## AHSA1, Activator of 90 kDa heat shock protein ATPase homolog 1, Macaca mulatta

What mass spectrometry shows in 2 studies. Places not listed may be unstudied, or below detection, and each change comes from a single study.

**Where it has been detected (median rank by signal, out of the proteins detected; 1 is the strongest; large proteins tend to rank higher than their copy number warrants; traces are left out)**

- hippocampus | rank 650 of 5800 (1 study)
- stomach | rank 720 of 6600 (1 study)
- kidney | rank 730 of 5900 (1 study)
- adrenal gland | rank 820 of 7100 (1 study)
- hypothalamus | rank 920 of 6100 (1 study)
- frontal pole | rank 920 of 6000 (1 study)
- pituitary gland | rank 1200 of 7200 (1 study)
- supramarginal gyrus | rank 1100 of 6200 (1 study)
- thymus | rank 1200 of 6800 (1 study)
- superior temporal gyrus | rank 1100 of 6000 (1 study)
- dorsolateral prefrontal cortex | rank 550 of 1100 (1 study)
- primary visual cortex | rank 610 of 1200 (1 study)
- entorhinal cortex | rank 630 of 1300 (1 study)
- ovary | rank 1200 of 4400 (1 study)
- cecum | rank 1500 of 6500 (1 study)
- spleen | rank 1500 of 6400 (1 study)
- liver | rank 1300 of 4900 (1 study)
- duodenum | rank 1600 of 5900 (1 study)
- thyroid gland | rank 1500 of 5000 (1 study)
- fallopian tube | rank 1700 of 6400 (1 study)
- lung | rank 1700 of 6200 (1 study)
- carotid artery | rank 1500 of 4500 (1 study)
- uterus | rank 1600 of 4800 (1 study)
- ileocecum | rank 1700 of 5300 (1 study)
- skeletal muscle | rank 1200 of 2000 (1 study)
- pancreas | rank 2300 of 5300 (1 study)
- femoral artery | rank 2000 of 3500 (1 study)
- heart | rank 1900 of 3300 (1 study)
- femoral vein | rank 2200 of 3300 (1 study)
- facial skin | rank 2300 of 3400 (1 study)
- aortic arch | rank 3400 of 4800 (1 study)